Parvin alpha (PARVA) in Equus caballus

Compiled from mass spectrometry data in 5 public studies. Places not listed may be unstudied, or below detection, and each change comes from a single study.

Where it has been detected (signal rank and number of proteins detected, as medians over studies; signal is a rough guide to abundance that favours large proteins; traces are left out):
* superficial digital flexor tendon — rank 690 of 4600 (1 study)
* common digital extensor tendon — rank 630 of 3800 (1 study)
* myofibroblasts — rank 610 of 3200 (1 study)
* deep digital flexor tendon — rank 730 of 3900 (1 study)
* right atrium — rank 1300 of 4800 (1 study)
* endometrium — rank 890 of 2000 (1 study)
* right ventricle — rank 1400 of 4600 (1 study)
* left ventricle — rank 1500 of 4500 (1 study)
* left atrium — rank 1800 of 4500 (1 study)
* articular cartilage — rank 1600 of 3000 (1 study)